**ispH (4-hydroxy-3-methylbut-2-enyl diphosphate reductase) in Pseudomonas putida**

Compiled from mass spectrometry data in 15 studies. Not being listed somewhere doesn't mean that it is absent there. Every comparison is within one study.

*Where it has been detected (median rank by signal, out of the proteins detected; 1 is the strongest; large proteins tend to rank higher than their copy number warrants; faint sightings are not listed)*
- cultured cells	#810 of 2000 (15 studies, middle half 710 to 930)

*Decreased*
- acetate vs glucose as carbon source, in Pseudomonas putida KT2440 wild-type strain cultures: 2.1x (n=3)
- CRISPRi PP_0368+PP_0751+PP_0812+PP_0815 vs control strain, in Pseudomonas putida KT2440 CRISPRi strains engineered for isoprenol production: 1.5x (n=3)
- gacA E197K and fabB L77P double mutant vs parental strain, both grown in 100 mM acetate, in genome-reduced Pseudomonas putida KT2440 SEM1.4 cells grown on acetate minimal medium: 2.3x (n=4)